Protein content of human WERI-RB1 retinoblastoma cells (rows 1–284 of 4839)

WERI-RB1 is a human retinoblastoma cell line that grew out of a tumour-bearing eye and is sensitive to the topoisomerase II poison etoposide. Whole cultured cells were lysed and digested, and their proteins were measured by label-free data-independent (SWATH) mass spectrometry.

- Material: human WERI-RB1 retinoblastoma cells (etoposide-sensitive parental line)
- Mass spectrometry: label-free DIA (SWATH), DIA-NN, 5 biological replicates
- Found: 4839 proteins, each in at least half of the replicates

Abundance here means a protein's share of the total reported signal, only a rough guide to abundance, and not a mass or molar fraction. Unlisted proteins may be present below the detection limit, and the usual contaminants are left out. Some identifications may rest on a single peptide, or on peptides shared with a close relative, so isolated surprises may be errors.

| gene | protein id | protein name | abundance (%) |
| --- | --- | --- | --- |
| H2AC11/H2AC18/H2AZ2/… | P0C0S8 | Histone H2A type 1 | 3 |
| H2BC5/H2BC13/H2BC21/… | P58876 | Histone H2B type 1-D | 1.5 |
| H1-1/H1-2/H1-6/… | Q02539 | Histone H1.1 | 1.3 |
| H4C1 | P62805 | Histone H4 | 1.3 |
| STMN1 | P16949 | Stathmin | 0.96 |
| TUBA8/TUBA1A/TUBA3D/… | Q9NY65 | Tubulin alpha-8 chain | 0.96 |
| CKB | P12277 | Creatine kinase B-type | 0.91 |
| HSPE1 | P61604 | 10 kDa heat shock protein, mitochondrial | 0.77 |
| GAPDH | P04406 | Glyceraldehyde-3-phosphate dehydrogenase | 0.73 |
| TUBB8/TUBB2B/TUBB4B/… | Q3ZCM7 | Tubulin beta-8 chain | 0.73 |
| TUBA4A | P68366 | Tubulin alpha-4A chain | 0.67 |
| HSP90AB1/HSP90AA1/HSP90AB4P/… | P08238 | Heat shock protein HSP 90-beta | 0.67 |
| ACTB/ACTG1 | P60709 | Actin, cytoplasmic 1 | 0.64 |
| POTEF/POTEE/ACTC1/… | A5A3E0 | POTE ankyrin domain family member F | 0.64 |
| ACTBL2 | Q562R1 | Beta-actin-like protein 2 | 0.61 |
| HSPA8 | P11142 | Heat shock cognate 71 kDa protein | 0.6 |
| PPIA | P62937 | Peptidyl-prolyl cis-trans isomerase A | 0.6 |
| MIF | P14174 | Macrophage migration inhibitory factor | 0.57 |
| HNRNPA2B1 | P22626 | Heterogeneous nuclear ribonucleoproteins A2/B1 | 0.57 |
| CALM3/CALM2/CALM1 | P0DP25 | Calmodulin-3 | 0.56 |
| H1-2/H1-3/H1-4 | P16403 | Histone H1.2 | 0.55 |
| TUBB4B/TUBB/TUBB4A | P68371 | Tubulin beta-4B chain | 0.53 |
| TPM3/TPM1/TPM4/… | P06753 | Tropomyosin alpha-3 chain | 0.52 |
| TUBB | P07437 | Tubulin beta chain | 0.49 |
| H3C15/H3-3A/H3C1/… | Q71DI3 | Histone H3.2 | 0.47 |
| YWHAG/YWHAB/YWHAQ/… | P61981 | 14-3-3 protein gamma | 0.47 |
| PTMS | P20962 | Parathymosin | 0.47 |
| TAF15/FUS | Q92804 | TATA-binding protein-associated factor 2N | 0.46 |
| C1QBP | Q07021 | Complement component 1 Q subcomponent-binding protein, mitochondrial | 0.45 |
| HMGB2 | P26583 | High mobility group protein B2 | 0.42 |
| HNRNPD | Q14103 | Heterogeneous nuclear ribonucleoprotein D0 | 0.42 |
| HSPD1 | P10809 | 60 kDa heat shock protein, mitochondrial | 0.41 |
| TUBB2B/TUBB4B/TUBB2A/… | Q9BVA1 | Tubulin beta-2B chain | 0.41 |
| UBA52/RPS27A/UBC/… | P62987 | Ubiquitin-ribosomal protein eL40 fusion protein | 0.41 |
| RPLP2 | P05387 | Large ribosomal subunit protein P2 | 0.4 |
| HNRNPA1 | P09651 | Heterogeneous nuclear ribonucleoprotein A1 | 0.39 |
| HNRNPC | P07910 | Heterogeneous nuclear ribonucleoproteins C1/C2 | 0.38 |
| CRABP2 | P29373 | Cellular retinoic acid-binding protein 2 | 0.38 |
| PSAP | P07602 | Prosaposin | 0.38 |
| HNRNPK | P61978 | Heterogeneous nuclear ribonucleoprotein K | 0.35 |
| SOD1 | P00441 | Superoxide dismutase [Cu-Zn] | 0.35 |
| NPM1 | P06748 | Nucleophosmin | 0.35 |
| STMN4/STMN1/STMN2 | Q9H169 | Stathmin-4 | 0.34 |
| PKM | P14618 | Pyruvate kinase PKM | 0.34 |
| HSP90AA1 | P07900 | Heat shock protein HSP 90-alpha | 0.34 |
| EEF1A2 | Q05639 | Elongation factor 1-alpha 2 | 0.33 |
| H2AZ2/H2AZ1 | Q71UI9 | Histone H2A.V | 0.33 |
| SET/SETSIP | Q01105 | Protein SET | 0.33 |
| NCL | P19338 | Nucleolin | 0.31 |
| TUBA1A/TUBA4A/TUBAL3/… | Q71U36 | Tubulin alpha-1A chain | 0.31 |
| RPLP1 | P05386 | Large ribosomal subunit protein P1 | 0.31 |
| HMGA1 | P17096 | High mobility group protein HMG-I/HMG-Y | 0.3 |
| NUCKS1 | Q9H1E3 | Nuclear ubiquitous casein and cyclin-dependent kinase substrate 1 | 0.29 |
| HNRNPDL | O14979 | Heterogeneous nuclear ribonucleoprotein D-like | 0.29 |
| HSPA1A/HSPA8/HSPA1L/… | P0DMV8 | Heat shock 70 kDa protein 1A | 0.28 |
| HSPA9 | P38646 | Stress-70 protein, mitochondrial | 0.28 |
| LDHC/LDHB/LDHAL6A/… | P07864 | L-lactate dehydrogenase C chain | 0.27 |
| SRSF1 | Q07955 | Serine/arginine-rich splicing factor 1 | 0.27 |
| LDHB | P07195 | L-lactate dehydrogenase B chain | 0.27 |
| ATP5F1B | P06576 | ATP synthase F(1) complex subunit beta, mitochondrial | 0.27 |
| HNRNPAB/HNRNPDL | Q99729 | Heterogeneous nuclear ribonucleoprotein A/B | 0.26 |
| NME2/NME1 | P22392 | Nucleoside diphosphate kinase B | 0.26 |
| TPI1 | P60174 | Triosephosphate isomerase | 0.26 |
| SUMO3/SUMO2/SUMO4 | P55854 | Small ubiquitin-related modifier 3 | 0.26 |
| BANF1 | O75531 | Barrier-to-autointegration factor | 0.25 |
| ENO1 | P06733 | Alpha-enolase | 0.25 |
| HDGF | P51858 | Hepatoma-derived growth factor | 0.25 |
| SRSF2/SRSF8 | Q01130 | Serine/arginine-rich splicing factor 2 | 0.25 |
| PTMA | P06454 | Prothymosin alpha | 0.25 |
| PRDX1 | Q06830 | Peroxiredoxin-1 | 0.24 |
| STIP1 | P31948 | Stress-induced-phosphoprotein 1 | 0.24 |
| ALYREF | Q86V81 | THO complex subunit 4 | 0.24 |
| HNRNPA3 | P51991 | Heterogeneous nuclear ribonucleoprotein A3 | 0.24 |
| ATP5F1A | P25705 | ATP synthase F(1) complex subunit alpha, mitochondrial | 0.23 |
| YWHAQ | P27348 | 14-3-3 protein theta | 0.23 |
| HSPA5 | P11021 | Endoplasmic reticulum chaperone BiP | 0.23 |
| ANP32E | Q9BTT0 | Acidic leucine-rich nuclear phosphoprotein 32 family member E | 0.22 |
| H2BC21/H2BC19P/H2BC11/… | Q16778 | Histone H2B type 2-E | 0.22 |
| ANP32B | Q92688 | Acidic leucine-rich nuclear phosphoprotein 32 family member B | 0.22 |
| P4HB | P07237 | Protein disulfide-isomerase | 0.21 |
| TBCA | O75347 | Tubulin-specific chaperone A | 0.21 |
| S100A13 | Q99584 | Protein S100-A13 | 0.21 |
| CUTA | O60888 | Protein CutA | 0.2 |
| HNRNPM | P52272 | Heterogeneous nuclear ribonucleoprotein M | 0.2 |
| HNRNPU | Q00839 | Heterogeneous nuclear ribonucleoprotein U | 0.2 |
| YWHAZ | P63104 | 14-3-3 protein zeta/delta | 0.2 |
| ILF3 | Q12906 | Interleukin enhancer-binding factor 3 | 0.19 |
| CFL1/CFL2 | P23528 | Cofilin-1 | 0.19 |
| PDIA3 | P30101 | Protein disulfide-isomerase A3 | 0.19 |
| FUBP1 | Q96AE4 | Far upstream element-binding protein 1 | 0.19 |
| MRPL12 | P52815 | Large ribosomal subunit protein bL12m | 0.19 |
| PRDX2 | P32119 | Peroxiredoxin-2 | 0.19 |
| KHSRP | Q92945 | Far upstream element-binding protein 2 | 0.18 |
| RPS28 | P62857 | Small ribosomal subunit protein eS28 | 0.18 |
| HINT1 | P49773 | Adenosine 5'-monophosphoramidase HINT1 | 0.18 |
| RAD23B | P54727 | UV excision repair protein RAD23 homolog B | 0.18 |
| ANP32CP/ANP32A | O43423 | Putative uncharacterized protein ANP32CP | 0.18 |
| POTEJ/POTEF/POTEE/… | P0CG39 | POTE ankyrin domain family member J | 0.18 |
| CALR | P27797 | Calreticulin | 0.18 |
| EEF1A1P5/EEF1A1 | Q5VTE0 | Putative elongation factor 1-alpha-like 3 | 0.17 |
| COX5B | P10606 | Cytochrome c oxidase subunit 5B, mitochondrial | 0.17 |
| SRSF3 | P84103 | Serine/arginine-rich splicing factor 3 | 0.17 |
| PGK1 | P00558 | Phosphoglycerate kinase 1 | 0.17 |
| RANBP1 | P43487 | Ran-specific GTPase-activating protein | 0.17 |
| DDX39A/DDX39B | O00148 | ATP-dependent RNA helicase DDX39A | 0.16 |
| RPS25 | P62851 | Small ribosomal subunit protein eS25 | 0.16 |
| CRMP1/DPYSL3/DPYS | Q14194 | Dihydropyrimidinase-related protein 1 | 0.16 |
| HMGB1 | P09429 | High mobility group protein B1 | 0.16 |
| MDH2 | P40926 | Malate dehydrogenase, mitochondrial | 0.16 |
| FUS | P35637 | RNA-binding protein FUS | 0.16 |
| CNBP | P62633 | CCHC-type zinc finger nucleic acid binding protein | 0.16 |
| CRABP1/CRABP2 | P29762 | Cellular retinoic acid-binding protein 1 | 0.16 |
| RPS21 | P63220 | Small ribosomal subunit protein eS21 | 0.16 |
| HSP90B1 | P14625 | Endoplasmin | 0.16 |
| PARK7 | Q99497 | Parkinson disease protein 7 | 0.16 |
| RPS12 | P25398 | Small ribosomal subunit protein eS12 | 0.15 |
| EEF1B2/EEF1D | P24534 | Elongation factor 1-beta | 0.15 |
| RAN | P62826 | GTP-binding nuclear protein Ran | 0.15 |
| EWSR1 | Q01844 | RNA-binding protein EWS | 0.15 |
| MDH1 | P40925 | Malate dehydrogenase, cytoplasmic | 0.14 |
| SRSF5/SRSF6/SRSF4 | Q13243 | Serine/arginine-rich splicing factor 5 | 0.14 |
| PCBP2 | Q15366 | Poly(rC)-binding protein 2 | 0.14 |
| DDX17/DDX5 | Q92841 | Probable ATP-dependent RNA helicase DDX17 | 0.14 |
| YWHAE | P62258 | 14-3-3 protein epsilon | 0.14 |
| NASP | P49321 | Nuclear autoantigenic sperm protein | 0.14 |
| ENO2/ENO1/ENO3 | P09104 | Gamma-enolase | 0.14 |
| UCHL1 | P09936 | Ubiquitin carboxyl-terminal hydrolase isozyme L1 | 0.14 |
| HNRNPH1 | P31943 | Heterogeneous nuclear ribonucleoprotein H | 0.14 |
| ALDOA | P04075 | Fructose-bisphosphate aldolase A | 0.14 |
| SRSF7 | Q16629 | Serine/arginine-rich splicing factor 7 | 0.14 |
| PRDX6 | P30041 | Peroxiredoxin-6 | 0.14 |
| COX5A | P20674 | Cytochrome c oxidase subunit 5A, mitochondrial | 0.14 |
| PFN1 | P07737 | Profilin-1 | 0.13 |
| TAGLN2 | P37802 | Transgelin-2 | 0.13 |
| CRKL | P46109 | Crk-like protein | 0.13 |
| XRCC5 | P13010 | X-ray repair cross-complementing protein 5 | 0.13 |
| TPM4/TPM2 | P67936 | Tropomyosin alpha-4 chain | 0.13 |
| PRKCSH | P14314 | Glucosidase 2 subunit beta | 0.13 |
| DPYSL3 | Q14195 | Dihydropyrimidinase-related protein 3 | 0.13 |
| SUB1 | P53999 | Activated RNA polymerase II transcriptional coactivator p15 | 0.13 |
| SNRPE | P62304 | Small nuclear ribonucleoprotein E | 0.13 |
| NAP1L1 | P55209 | Nucleosome assembly protein 1-like 1 | 0.12 |
| TRIM28 | Q13263 | Transcription intermediary factor 1-beta | 0.12 |
| HNRNPH2/HNRNPH1 | P55795 | Heterogeneous nuclear ribonucleoprotein H2 | 0.12 |
| CKMT1A | P12532 | Creatine kinase U-type, mitochondrial | 0.12 |
| ST13/ST13P5 | P50502 | Hsc70-interacting protein | 0.12 |
| FKBP3 | Q00688 | Peptidyl-prolyl cis-trans isomerase FKBP3 | 0.12 |
| KHDRBS2/KHDRBS3/KHDRBS1 | Q5VWX1 | KH domain-containing, RNA-binding, signal transduction-associated protein 2 | 0.12 |
| HSPB1 | P04792 | Heat shock protein beta-1 | 0.12 |
| SFPQ/NONO | P23246 | Splicing factor, proline- and glutamine-rich | 0.12 |
| UBE2N | P61088 | Ubiquitin-conjugating enzyme E2 N | 0.11 |
| PAFAH1B2 | P68402 | Platelet-activating factor acetylhydrolase IB subunit alpha2 | 0.11 |
| PCBP1 | Q15365 | Poly(rC)-binding protein 1 | 0.11 |
| RBBP4/RBBP7 | Q09028 | Histone-binding protein RBBP4 | 0.11 |
| SFN | P31947 | 14-3-3 protein sigma | 0.11 |
| DDX3X/DDX17/DDX5/… | O00571 | ATP-dependent RNA helicase DDX3X | 0.11 |
| YBX1 | P67809 | Y-box-binding protein 1 | 0.11 |
| H1-10 | Q92522 | Histone H1.10 | 0.11 |
| PRDX3 | P30048 | Thioredoxin-dependent peroxide reductase, mitochondrial | 0.11 |
| NME1 | P15531 | Nucleoside diphosphate kinase A | 0.11 |
| EIF4A1/EIF4A2 | P60842 | Eukaryotic initiation factor 4A-I | 0.11 |
| PTGES3 | Q15185 | Prostaglandin E synthase 3 | 0.11 |
| EIF5A2/EIF5AL1/EIF5A | Q9GZV4 | Eukaryotic translation initiation factor 5A-2 | 0.11 |
| EEF2/EFTUD2 | P13639 | Elongation factor 2 | 0.11 |
| PAFAH1B3 | Q15102 | Platelet-activating factor acetylhydrolase IB subunit alpha1 | 0.11 |
| RBMX/RBMXL1 | P38159 | RNA-binding motif protein, X chromosome | 0.1 |
| PGAM2/PGAM1 | P15259 | Phosphoglycerate mutase 2 | 0.1 |
| RPS19 | P39019 | Small ribosomal subunit protein eS19 | 0.1 |
| GLO1 | Q04760 | Lactoylglutathione lyase | 0.1 |
| SH3BGRL3 | Q9H299 | SH3 domain-binding glutamic acid-rich-like protein 3 | 0.1 |
| RTN4 | Q9NQC3 | Reticulon-4 | 0.1 |
| RPS5 | P46782 | Small ribosomal subunit protein uS7 | 0.1 |
| CPLX1 | O14810 | Complexin-1 | 0.1 |
| PGAM1 | P18669 | Phosphoglycerate mutase 1 | 0.1 |
| SNRPD3 | P62318 | Small nuclear ribonucleoprotein Sm D3 | 0.1 |
| LDHA | P00338 | L-lactate dehydrogenase A chain | 0.1 |
| SRSF9 | Q13242 | Serine/arginine-rich splicing factor 9 | 0.099 |
| PDIA6 | Q15084 | Protein disulfide-isomerase A6 | 0.099 |
| MATR3 | P43243 | Matrin-3 | 0.099 |
| MYL6B/MYL6 | P14649 | Myosin light chain 6B | 0.098 |
| SLC25A6/SLC25A5 | P12236 | ADP/ATP translocase 3 | 0.098 |
| SNRNP70 | P08621 | U1 small nuclear ribonucleoprotein 70 kDa | 0.097 |
| HNRNPF | P52597 | Heterogeneous nuclear ribonucleoprotein F | 0.097 |
| ATP5F1D | P30049 | ATP synthase F(1) complex subunit delta, mitochondrial | 0.095 |
| HMGB3 | O15347 | High mobility group protein B3 | 0.093 |
| UBQLN4/UBQLN1 | Q9NRR5 | Ubiquilin-4 | 0.093 |
| TMPO | P42167 | Lamina-associated polypeptide 2, isoforms beta/gamma | 0.093 |
| RPS3 | P23396 | Small ribosomal subunit protein uS3 | 0.091 |
| TXN | P10599 | Thioredoxin | 0.091 |
| CLTA | P09496 | Clathrin light chain A | 0.091 |
| AKR1B1 | P15121 | Aldo-keto reductase family 1 member B1 | 0.09 |
| PSIP1 | O75475 | PC4 and SFRS1-interacting protein | 0.089 |
| COX4I1 | P13073 | Cytochrome c oxidase subunit 4 isoform 1, mitochondrial | 0.089 |
| LMNA/LMNB2/LMNB1 | P02545 | Prelamin-A/C | 0.089 |
| GPI | P06744 | Glucose-6-phosphate isomerase | 0.089 |
| MACROH2A1 | O75367 | Core histone macro-H2A.1 | 0.089 |
| RCN1 | Q15293 | Reticulocalbin-1 | 0.088 |
| PCNA | P12004 | Proliferating cell nuclear antigen | 0.087 |
| EIF4H | Q15056 | Eukaryotic translation initiation factor 4H | 0.087 |
| SARNP | P82979 | SAP domain-containing ribonucleoprotein | 0.087 |
| IGF2BP3/IGF2BP2/IGF2BP1 | O00425 | Insulin-like growth factor 2 mRNA-binding protein 3 | 0.086 |
| CCT8 | P50990 | T-complex protein 1 subunit theta | 0.086 |
| INA | Q16352 | Alpha-internexin | 0.086 |
| H2AC21/H2AX/H2AC1 | Q8IUE6 | Histone H2A type 2-B | 0.086 |
| ATP5PD | O75947 | ATP synthase peripheral stalk subunit d, mitochondrial | 0.084 |
| RPS18 | P62269 | Small ribosomal subunit protein uS13 | 0.084 |
| XRCC6 | P12956 | X-ray repair cross-complementing protein 6 | 0.083 |
| PPA2 | Q9H2U2 | Inorganic pyrophosphatase 2, mitochondrial | 0.082 |
| HSP90AB4P | Q58FF6 | Putative heat shock protein HSP 90-beta 4 | 0.081 |
| CALU | O43852 | Calumenin | 0.081 |
| GTF2I | P78347 | General transcription factor II-I | 0.08 |
| RPS14 | P62263 | Small ribosomal subunit protein uS11 | 0.08 |
| VDAC2 | P45880 | Non-selective voltage-gated ion channel VDAC2 | 0.08 |
| CBX3 | Q13185 | Chromobox protein homolog 3 | 0.079 |
| ACLY | P53396 | ATP-citrate synthase | 0.079 |
| FEN1 | P39748 | Flap endonuclease 1 | 0.078 |
| MTHFD2 | P13995 | Bifunctional methylenetetrahydrofolate dehydrogenase/cyclohydrolase, mitochondrial | 0.078 |
| HNRNPL | P14866 | Heterogeneous nuclear ribonucleoprotein L | 0.078 |
| SAFB2/SAFB | Q14151 | Scaffold attachment factor B2 | 0.078 |
| LMNB1 | P20700 | Lamin-B1 | 0.078 |
| KPNB1 | Q14974 | Importin subunit beta-1 | 0.077 |
| SLC25A4/SLC25A6/SLC25A31/… | P12235 | ADP/ATP translocase 1 | 0.077 |
| ANXA5 | P08758 | Annexin A5 | 0.077 |
| ENSA | O43768 | Alpha-endosulfine | 0.076 |
| UBE2L3/UBE2L5 | P68036 | Ubiquitin-conjugating enzyme E2 L3 | 0.076 |
| CIRBP | Q14011 | Cold-inducible RNA-binding protein | 0.076 |
| DBI | P07108 | Acyl-CoA-binding protein | 0.076 |
| PRDX5 | P30044 | Peroxiredoxin-5, mitochondrial | 0.076 |
| GDI2/GDI1 | P50395 | Rab GDP dissociation inhibitor beta | 0.075 |
| EIF5 | P55010 | Eukaryotic translation initiation factor 5 | 0.075 |
| RBM8A | Q9Y5S9 | RNA-binding protein 8A | 0.075 |
| GOT2 | P00505 | Aspartate aminotransferase, mitochondrial | 0.075 |
| ILF2 | Q12905 | Interleukin enhancer-binding factor 2 | 0.074 |
| AHCY | P23526 | Adenosylhomocysteinase | 0.074 |
| PHB1 | P35232 | Prohibitin 1 | 0.074 |
| RPL31 | P62899 | Large ribosomal subunit protein eL31 | 0.073 |
| NONO | Q15233 | Non-POU domain-containing octamer-binding protein | 0.073 |
| VDAC1 | P21796 | Non-selective voltage-gated ion channel VDAC1 | 0.073 |
| SPTAN1 | Q13813 | Spectrin alpha chain, non-erythrocytic 1 | 0.073 |
| S100A6 | P06703 | Protein S100-A6 | 0.072 |
| RPL17 | P18621 | Large ribosomal subunit protein uL22 | 0.072 |
| CCT3 | P49368 | T-complex protein 1 subunit gamma | 0.072 |
| PFDN2 | Q9UHV9 | Prefoldin subunit 2 | 0.072 |
| MYL6 | P60660 | Myosin light polypeptide 6 | 0.072 |
| SERBP1 | Q8NC51 | SERPINE1 mRNA-binding protein 1 | 0.071 |
| FH | P07954 | Fumarate hydratase, mitochondrial | 0.071 |
| FAU | P62861 | Ubiquitin-like FUBI-ribosomal protein eS30 fusion protein | 0.071 |
| FASN | P49327 | Fatty acid synthase | 0.071 |
| HNRNPR/SYNCRIP | O43390 | Heterogeneous nuclear ribonucleoprotein R | 0.07 |
| RPSA | P08865 | Small ribosomal subunit protein uS2 | 0.07 |
| PGD | P52209 | 6-phosphogluconate dehydrogenase, decarboxylating | 0.07 |
| MAP1A/MAP1B | P78559 | Microtubule-associated protein 1A | 0.07 |
| U2AF1 | Q01081 | Splicing factor U2AF 35 kDa subunit | 0.069 |
| IGF2BP1 | Q9NZI8 | Insulin-like growth factor 2 mRNA-binding protein 1 | 0.069 |
| SOD2 | P04179 | Superoxide dismutase [Mn], mitochondrial | 0.069 |
| VDAC3 | Q9Y277 | Non-selective voltage-gated ion channel VDAC3 | 0.069 |
| SHMT2 | P34897 | Serine hydroxymethyltransferase, mitochondrial | 0.069 |
| ATP5PF | P18859 | ATP synthase peripheral stalk subunit F6, mitochondrial | 0.068 |
| LAMP1 | P11279 | Lysosome-associated membrane glycoprotein 1 | 0.068 |
| PGRMC1 | O00264 | Membrane-associated progesterone receptor component 1 | 0.068 |
| SRP9 | P49458 | Signal recognition particle 9 kDa protein | 0.068 |
| RPS3A | P61247 | Small ribosomal subunit protein eS1 | 0.068 |
| DEK | P35659 | Protein DEK | 0.067 |
| SF1 | Q15637 | Splicing factor 1 | 0.067 |
| FUBP3 | Q96I24 | Far upstream element-binding protein 3 | 0.067 |
| ACP1 | P24666 | Low molecular weight phosphotyrosine protein phosphatase | 0.067 |
| DUT | P33316 | Deoxyuridine 5'-triphosphate nucleotidohydrolase, mitochondrial | 0.067 |
| NUTF2 | P61970 | Nuclear transport factor 2 | 0.067 |
| TUBB6 | Q9BUF5 | Tubulin beta-6 chain | 0.066 |
| SKP1 | P63208 | S-phase kinase-associated protein 1 | 0.066 |
| EEF1G | P26641 | Elongation factor 1-gamma | 0.066 |
| ERP29 | P30040 | Endoplasmic reticulum resident protein 29 | 0.066 |
| PDAP1 | Q13442 | 28 kDa heat- and acid-stable phosphoprotein | 0.065 |
| TUFM | P49411 | Elongation factor Tu, mitochondrial | 0.064 |
| PPIB | P23284 | Peptidyl-prolyl cis-trans isomerase B | 0.064 |
| VCP | P55072 | Transitional endoplasmic reticulum ATPase | 0.064 |
| SF3B2 | Q13435 | Splicing factor 3B subunit 2 | 0.064 |
| U2AF2 | P26368 | Splicing factor U2AF 65 kDa subunit | 0.063 |
| RPL29 | P47914 | Large ribosomal subunit protein eL29 | 0.063 |
| RAB1C/RAB1A/RAB1B | Q92928 | Putative Ras-related protein Rab-1C | 0.063 |
| PPA1 | Q15181 | Inorganic pyrophosphatase | 0.063 |
| JPT2 | Q9H910 | Jupiter microtubule associated homolog 2 | 0.063 |
| ARPP19/ENSA | P56211 | cAMP-regulated phosphoprotein 19 | 0.062 |
| SRP14 | P37108 | Signal recognition particle 14 kDa protein | 0.062 |

Histones, tubulins, actins, heat shock proteins and glycolytic enzymes lead the list, as expected for a rapidly dividing cell line. Neuronal proteins such as stathmins and creatine kinase B, along with cellular retinoic acid-binding protein 2, reflect the retinal neuroectodermal origin of retinoblastoma.